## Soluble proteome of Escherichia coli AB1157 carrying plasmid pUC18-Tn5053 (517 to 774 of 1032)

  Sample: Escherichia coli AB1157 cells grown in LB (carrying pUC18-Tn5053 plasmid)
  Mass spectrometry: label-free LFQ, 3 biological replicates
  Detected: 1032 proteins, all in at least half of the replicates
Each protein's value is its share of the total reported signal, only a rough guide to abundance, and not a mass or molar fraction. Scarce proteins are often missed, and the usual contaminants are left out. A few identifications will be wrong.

gene	accession	protein	amount (ppm)
wrbA	P0A8G6	NAD(P)H dehydrogenase (quinone)	120
rsmC	P39406	Ribosomal RNA small subunit methyltransferase C	120
cysE	P0A9D4	Serine acetyltransferase	120
argT	P09551	Lysine/arginine/ornithine-binding periplasmic protein	120
malM	P03841	Maltose operon periplasmic protein	120
hpt	P0A9M2	Hypoxanthine phosphoribosyltransferase	120
rsuA	P0AA43	Ribosomal small subunit pseudouridine synthase A	120
mgtA	P0ABB8	Magnesium-transporting ATPase, P-type 1	120
ygiC	P0ADT5	Putative acid--amine ligase YgiC	120
murD	P14900	UDP-N-acetylmuramoylalanine--D-glutamate ligase	110
betB	P17445	Betaine aldehyde dehydrogenase	110
thrC	P00934	Threonine synthase	110
rimM	P0A7X6	Ribosome maturation factor RimM	110
rbsK	P0A9J6	Ribokinase	110
pfkB	P06999	ATP-dependent 6-phosphofructokinase isozyme 2	110
glpA	P0A9C0	Anaerobic glycerol-3-phosphate dehydrogenase subunit A	110
ydgA	P77804	Protein YdgA	110
dsdA	P00926	D-serine dehydratase	110
nanK	P45425	N-acetylmannosamine kinase	110
ycfP	P0A8E1	UPF0227 protein YcfP	110
ilvD	P05791	Dihydroxy-acid dehydratase	110
gmk	P60546	Guanylate kinase	110
lpxA	P0A722	Acyl-[acyl-carrier-protein]--UDP-N-acetylglucosamine O-acyltransferase	110
gsk	P0AEW6	Guanosine-inosine kinase	110
mppA	P77348	Periplasmic murein peptide-binding protein MppA	110
elbB	P0ABU5	Glyoxalase ElbB	110
ppiD	P0ADY1	Periplasmic chaperone PpiD	110
creA	P0AE91	Protein CreA	110
hsdR	P08956	Type I restriction enzyme EcoKI endonuclease subunit	110
dacA	P0AEB2	D-alanyl-D-alanine carboxypeptidase DacA	100
yidC	P25714	Membrane protein insertase YidC	100
uvrD	P03018	DNA helicase II	100
purH	P15639	Bifunctional purine biosynthesis protein PurH	100
hmp	P24232	Flavohemoprotein	100
msrC	P76270	Free methionine-R-sulfoxide reductase	100
nuoB	P0AFC7	NADH-quinone oxidoreductase subunit B	100
cysJ	P38038	Sulfite reductase [NADPH] flavoprotein alpha-component	100
cmk	P0A6I0	Cytidylate kinase	100
yfaY	P77808	NMN amidohydrolase-like protein YfaY	100
proC	P0A9L8	Pyrroline-5-carboxylate reductase	100
pth	P0A7D1	Peptidyl-tRNA hydrolase	99
rpsL	P0A7S3	Small ribosomal subunit protein uS12	96
avtA	P09053	Valine--pyruvate aminotransferase	96
coaBC	P0ABQ0	Coenzyme A biosynthesis bifunctional protein CoaBC	95
uup	P43672	ATP-binding protein Uup	95
pal	P0A912	Peptidoglycan-associated lipoprotein	95
nagD	P0AF24	Ribonucleotide monophosphatase NagD	95
yjiA	P24203	Zinc chaperone YjiA	95
rsmH	P60390	Ribosomal RNA small subunit methyltransferase H	94
uspE	P0AAC0	Universal stress protein E	94
osmC	P0C0L2	Peroxiredoxin OsmC	94
speE	P09158	Polyamine aminopropyltransferase	93
rob	P0ACI0	Right origin-binding protein	93
yqfB	P67603	N(4)-acetylcytidine amidohydrolase	93
ftsY	P10121	Signal recognition particle receptor FtsY	92
pepT	P29745	Peptidase T	92
dhaM	P37349	PEP-dependent dihydroxyacetone kinase, phosphoryl donor subunit DhaM	91
pflA	P0A9N4	Pyruvate formate-lyase 1-activating enzyme	91
malQ	P15977	4-alpha-glucanotransferase	91
ibaG	P0A9W6	Acid stress protein IbaG	90
mutS	P23909	DNA mismatch repair protein MutS	90
ydhQ	P77552	Protein YdhQ	90
kdsD	P45395	Arabinose 5-phosphate isomerase KdsD	89
ilvE	P0AB80	Branched-chain-amino-acid aminotransferase	89
ispB	P0AD57	Octaprenyl diphosphate synthase	89
ycdX	P75914	Probable phosphatase YcdX	88
srmB	P21507	ATP-dependent RNA helicase SrmB	88
alr	P0A6B4	Alanine racemase, biosynthetic	88
aceB	P08997	Malate synthase A	87
serB	P0AGB0	Phosphoserine phosphatase	86
prfA	P0A7I0	Peptide chain release factor RF1	86
purR	P0ACP7	HTH-type transcriptional repressor PurR	85
yaaA	P0A8I3	DNA-binding and peroxide stress resistance protein YaaA	85
acrA	P0AE06	Multidrug efflux pump subunit AcrA	84
mqo	P33940	Malate:quinone oxidoreductase	84
stpA	P0ACG1	DNA-binding protein StpA	84
ppnP	P0C037	Pyrimidine/purine nucleoside phosphorylase	83
mnmE	P25522	tRNA modification GTPase MnmE	83
wecE	P27833	dTDP-4-amino-4,6-dideoxygalactose transaminase	83
gloA	P0AC81	Lactoylglutathione lyase	83
dcd	P28248	dCTP deaminase	82
gnsB	P77695	Protein GnsB	81
dadX	P29012	Alanine racemase, catabolic	81
wecB	P27828	UDP-N-acetylglucosamine 2-epimerase	80
lhgD	P37339	L-2-hydroxyglutarate dehydrogenase	80
pheA	P0A9J8	Bifunctional chorismate mutase/prephenate dehydratase	80
yeeZ	P0AD12	Protein YeeZ	79
rihA	P41409	Pyrimidine-specific ribonucleoside hydrolase RihA	79
rnc	P0A7Y0	Ribonuclease 3	79
cheW	P0A964	Chemotaxis protein CheW	79
prmA	P0A8T1	Ribosomal protein L11 methyltransferase	78
speD	P0A7F6	S-adenosylmethionine decarboxylase proenzyme	77
trmB	P0A8I5	tRNA (guanine-N(7)-)-methyltransferase	77
rpmB	P0A7M2	Large ribosomal subunit protein bL28	77
parC	P0AFI2	DNA topoisomerase 4 subunit A	77
slt	P0AGC3	Soluble lytic murein transglycosylase	76
pyrF	P08244	Orotidine 5'-phosphate decarboxylase	76
anmK	P77570	Anhydro-N-acetylmuramic acid kinase	76
mukF	P60293	Chromosome partition protein MukF	75
atpH	P0ABA4	ATP synthase subunit delta	75
hcxB	P30178	Hydroxycarboxylate dehydrogenase B	75
dsbC	P0AEG6	Thiol:disulfide interchange protein DsbC	75
cysI	P17846	Sulfite reductase [NADPH] hemoprotein beta-component	75
kdgK	P37647	2-dehydro-3-deoxygluconokinase	75
folA	P0ABQ4	Dihydrofolate reductase	74
grxB	P0AC59	Glutaredoxin 2	73
ltaE	P75823	Low specificity L-threonine aldolase	73
pdxK	P40191	Pyridoxine/pyridoxal/pyridoxamine kinase	73
gph	P32662	Phosphoglycolate phosphatase	72
flgK	P33235	Flagellar hook-associated protein 1	72
panZ	P37613	PanD regulatory factor	72
pssA	P23830	CDP-diacylglycerol--serine O-phosphatidyltransferase PssA	72
rsfS	P0AAT6	Ribosomal silencing factor RsfS	71
cobB	P75960	NAD-dependent protein deacylase	71
tehB	P25397	Tellurite methyltransferase	71
ubiD	P0AAB4	3-octaprenyl-4-hydroxybenzoate carboxy-lyase	71
xylF	P37387	D-xylose-binding periplasmic protein	70
murC	P17952	UDP-N-acetylmuramate--L-alanine ligase	70
hfq	P0A6X3	RNA-binding protein Hfq	70
glpB	P13033	Anaerobic glycerol-3-phosphate dehydrogenase subunit B	70
rimO	P0AEI4	Ribosomal protein uS12 methylthiotransferase RimO	70
yheS	P63389	Probable ATP-binding protein YheS	70
roxA	P27431	Ribosomal protein uL16 3-hydroxylase	70
ydhF	P76187	Oxidoreductase YdhF	69
yqgE	P0A8W5	UPF0301 protein YqgE	68
trmD	P0A873	tRNA (guanine-N(1)-)-methyltransferase	67
lldD	P33232	L-lactate dehydrogenase	67
ribD	P25539	Riboflavin biosynthesis protein RibD	67
mug	P0A9H1	G/U mismatch-specific DNA glycosylase	67
nfo	P0A6C1	Endonuclease 4	66
uxaC	P0A8G3	Uronate isomerase	65
fliD	P24216	Flagellar hook-associated protein 2	65
fecB	P15028	Fe(3+) dicitrate-binding periplasmic protein FecB	65
purC	P0A7D7	Phosphoribosylaminoimidazole-succinocarboxamide synthase	65
glpX	P0A9C9	Fructose-1,6-bisphosphatase 1 class 2	65
fliA	P0AEM6	RNA polymerase sigma factor FliA	65
alaA	P0A959	Glutamate-pyruvate aminotransferase AlaA	64
ispH	P62623	4-hydroxy-3-methylbut-2-enyl diphosphate reductase	64
hxpB	P77247	Hexitol phosphatase B	64
metL	P00562	Bifunctional aspartokinase/homoserine dehydrogenase 2	64
secY	P0AGA2	Protein translocase subunit SecY	64
hflK	P0ABC7	Modulator of FtsH protease HflK	64
tolC	P02930	Outer membrane protein TolC	64
cmoA	P76290	Carboxy-S-adenosyl-L-methionine synthase	63
ycdY	P75915	Chaperone protein YcdY	63
cheY	P0AE67	Chemotaxis protein CheY	63
treB	P36672	PTS system trehalose-specific EIIBC component	63
flgL	P29744	Flagellar hook-associated protein 3	62
rpmC	P0A7M6	Large ribosomal subunit protein uL29	62
dapE	P0AED7	Succinyl-diaminopimelate desuccinylase	62
ftsP	P26648	Cell division protein FtsP	62
rhsA/rhsB	P16916	Protein RhsA	62
rfbC	P37745	dTDP-4-dehydrorhamnose 3,5-epimerase	62
yceD	P0AB28	Large ribosomal RNA subunit accumulation protein YceD	62
eco	P23827	Ecotin	62
hemC	P06983	Porphobilinogen deaminase	62
gpsA	P0A6S7	Glycerol-3-phosphate dehydrogenase [NAD(P)+]	62
nagZ	P75949	Beta-hexosaminidase	61
kbp	P0ADE6	Potassium binding protein Kbp	61
flgH	P0A6S0	Flagellar L-ring protein	60
argG	P0A6E4	Argininosuccinate synthase	60
dut	P06968	Deoxyuridine 5'-triphosphate nucleotidohydrolase	60
ydbK	P52647	Probable pyruvate-flavodoxin oxidoreductase	60
era	P06616	GTPase Era	59
pncC	P0A6G3	Nicotinamide-nucleotide amidohydrolase PncC	59
ribF	P0AG40	Bifunctional riboflavin kinase/FMN adenylyltransferase	59
ttcA	P76055	tRNA-cytidine(32) 2-sulfurtransferase	59
ispF	P62617	2-C-methyl-D-erythritol 2,4-cyclodiphosphate synthase	59
pntA	P07001	NAD(P) transhydrogenase subunit alpha	58
rlmL	P75864	Ribosomal RNA large subunit methyltransferase K/L	58
asnA	P00963	Aspartate--ammonia ligase	58
murF	P11880	UDP-N-acetylmuramoyl-tripeptide--D-alanyl-D-alanine ligase	57
yiiM	P32157	Protein YiiM	57
fliN	P15070	Flagellar motor switch protein FliN	57
yajC	P0ADZ7	Sec translocon accessory complex subunit YajC	57
ldcA	P76008	Murein tetrapeptide carboxypeptidase	57
engB	P0A6P7	Probable GTP-binding protein EngB	57
aroC	P12008	Chorismate synthase	56
ychN	P0AB52	Protein YchN	56
moaB	P0AEZ9	Molybdenum cofactor biosynthesis protein B	56
murB	P08373	UDP-N-acetylenolpyruvoylglucosamine reductase	56
selA	P0A821	L-seryl-tRNA(Sec) selenium transferase	55
yciN	P0AB61	Protein YciN	55
ansA	P0A962	L-asparaginase 1	55
tsaC	P45748	Threonylcarbamoyl-AMP synthase	55
cydA	P0ABJ9	Cytochrome bd-I ubiquinol oxidase subunit 1	55
coaA	P0A6I3	Pantothenate kinase	54
yjhU	P39356	Uncharacterized transcriptional regulator YjhU	54
mdaB	P0AEY5	NADPH:quinone oxidoreductase MdaB	54
ppx	P0AFL6	Exopolyphosphatase	54
purL	P15254	Phosphoribosylformylglycinamidine synthase	54
nadC	P30011	Nicotinate-nucleotide pyrophosphorylase [carboxylating]	54
csrA	P69913	Carbon storage regulator	54
recJ	P21893	Single-stranded-DNA-specific exonuclease RecJ	53
yhbS	P63417	Uncharacterized N-acetyltransferase YhbS	53
amiC	P63883	N-acetylmuramoyl-L-alanine amidase AmiC	53
pyrC	P05020	Dihydroorotase	53
cyoB	P0ABI8	Cytochrome bo(3) ubiquinol oxidase subunit 1	53
ebgR	P06846	HTH-type transcriptional regulator EbgR	52
yaeH	P62768	UPF0325 protein YaeH	52
ribA	P0A7I7	GTP cyclohydrolase-2	52
rseB	P0AFX9	Sigma-E factor regulatory protein RseB	52
gabT	P22256	4-aminobutyrate aminotransferase GabT	52
ppiA	P0AFL3	Peptidyl-prolyl cis-trans isomerase A	52
nanE	P0A761	Putative N-acetylmannosamine-6-phosphate 2-epimerase	51
rpsU	P68679	Small ribosomal subunit protein bS21	51
malK	P68187	Maltose/maltodextrin import ATP-binding protein MalK	51
fabY	P0ADQ2	Probable acyltransferase FabY	51
hisB	P06987	Histidine biosynthesis bifunctional protein HisB	51
fkpB	P0AEM0	FKBP-type 16 kDa peptidyl-prolyl cis-trans isomerase	50
uspG	P39177	Universal stress protein UP12	50
cysQ	P22255	3'(2'),5'-bisphosphate nucleotidase CysQ	50
rcnB	P64534	Nickel/cobalt homeostasis protein RcnB	49
uvrA	P0A698	UvrABC system protein A	49
ispA	P22939	Farnesyl diphosphate synthase	49
ampC	P00811	Beta-lactamase	49
rlmE	P0C0R7	Ribosomal RNA large subunit methyltransferase E	49
gstA	P0A9D2	Glutathione S-transferase GstA	49
gatY	P0C8J6	D-tagatose-1,6-bisphosphate aldolase subunit GatY	49
ykgF	P77536	Uncharacterized electron transport protein YkgF	49
flu	P39180	Antigen 43	49
aroH	P00887	Phospho-2-dehydro-3-deoxyheptonate aldolase, Trp-sensitive	49
ybjI	P75809	5-amino-6-(5-phospho-D-ribitylamino)uracil phosphatase YbjI	48
yiaF	P0ADK0	Uncharacterized protein YiaF	48
ytfP	P0AE48	Gamma-glutamylcyclotransferase family protein YtfP	48
rpoN	P24255	RNA polymerase sigma-54 factor	48
moaC	P0A738	Cyclic pyranopterin monophosphate synthase	47
miaA	P16384	tRNA dimethylallyltransferase	47
dld	P06149	Quinone-dependent D-lactate dehydrogenase	47
murQ	P76535	N-acetylmuramic acid 6-phosphate etherase	47
ubiF	P75728	3-demethoxyubiquinol 3-hydroxylase	47
lysC	P08660	Lysine-sensitive aspartokinase 3	46
narH	P11349	Respiratory nitrate reductase 1 beta chain	46
yciT	P76034	Uncharacterized HTH-type transcriptional regulator YciT	46
maa	P77791	Maltose O-acetyltransferase	46
hemE	P29680	Uroporphyrinogen decarboxylase	45
yibN	P0AG27	Uncharacterized protein YibN	44
ucpA	P37440	Oxidoreductase UcpA	44
pncB	P18133	Nicotinate phosphoribosyltransferase	44
ilvI	P00893	Acetolactate synthase isozyme 3 large subunit	44
pcnB	P0ABF1	Poly(A) polymerase I	44
mscS	P0C0S1	Small-conductance mechanosensitive channel	44
smpB	P0A832	SsrA-binding protein	44
rng	P0A9J0	Ribonuclease G	44
nusB	P0A780	Transcription antitermination protein NusB	44
dcrB	P0AEE1	Inner membrane lipoprotein DcrB	43
chrR	P0AGE6	Quinone reductase	43
nanM	P39371	N-acetylneuraminate epimerase	43
yciO	P0AFR4	Uncharacterized protein YciO	43
mipA	P0A908	MltA-interacting protein	43
aroB	P07639	3-dehydroquinate synthase	42
queA	P0A7F9	S-adenosylmethionine:tRNA ribosyltransferase-isomerase	42
ubiG	P17993	Ubiquinone biosynthesis O-methyltransferase	41
yceF	P0A729	7-methyl-GTP pyrophosphatase	41
hinT	P0ACE7	Purine nucleoside phosphoramidase	41
nagC	P0AF20	DNA-binding transcriptional dual regulator NagC	41
yajG	P0ADA5	Uncharacterized lipoprotein YajG	41
agp	P19926	Glucose-1-phosphatase	40